== LAT1 (Acetyltransferase component of pyruvate dehydrogenase complex), Candida albicans ==

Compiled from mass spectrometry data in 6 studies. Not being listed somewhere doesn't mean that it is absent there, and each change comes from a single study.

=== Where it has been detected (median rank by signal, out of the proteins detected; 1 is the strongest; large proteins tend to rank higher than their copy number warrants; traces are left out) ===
- cultured cells [rank 200 of 3600 (3 studies, 130 to 230)]
- bone marrow-derived macrophages (Mus musculus with Candida albicans) [rank 790 of 9300 (1 study)]

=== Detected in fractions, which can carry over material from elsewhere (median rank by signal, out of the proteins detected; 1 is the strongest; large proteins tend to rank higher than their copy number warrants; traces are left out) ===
- cultured cells, mitochondria [rank 37 of 2000 (1 study)]
- biofilm, extracellular vesicles [rank 120 of 400 (1 study)]

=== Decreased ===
- Candida albicans SC5314 cells; Spider medium vs YNB minimal medium: 2.5× (n=4)